AKT1S1 – AKT1 substrate 1 in Chlorocebus sabaeus

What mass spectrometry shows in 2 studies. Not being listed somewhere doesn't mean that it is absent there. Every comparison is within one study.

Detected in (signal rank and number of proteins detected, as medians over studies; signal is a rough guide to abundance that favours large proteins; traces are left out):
- COS-7 cells: no. 1800 of 7900 (1 study)
- Vero E6 cells (Chlorocebus sabaeus with Severe acute respiratory syndrome coronavirus 2): no. 3500 of 6100 (1 study)
- Vero E6 cells: no. 3500 of 6100 (1 study)